Drosophila melanogaster Acox57D-d – Acyl-coenzyme A oxidase

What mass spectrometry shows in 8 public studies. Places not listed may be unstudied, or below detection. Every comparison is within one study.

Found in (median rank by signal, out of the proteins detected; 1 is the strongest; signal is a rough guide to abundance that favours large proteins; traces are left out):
- midgut  rank 640 of 1400 (3 studies, 620 to 780)
- larva  rank 1900 of 5100 (2 studies, 1700 to 2200)
- whole body  rank 3100 of 4900 (2 studies, 2000 to 4200)
- prepupa  rank 4000 of 6900 (1 study)

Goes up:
- P. entomophila infection (6 h) vs uninfected [dissected guts of adult male Drosophila melanogaster]: 1.7-fold (n=5)
- P. entomophila infection (16 h) vs uninfected [dissected guts of adult male Drosophila melanogaster]: 1.6-fold (n=5)

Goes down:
- 0 h RPF vs -4 h RPF [midguts of w1118 Drosophila melanogaster animals]: 1.6-fold (n=4)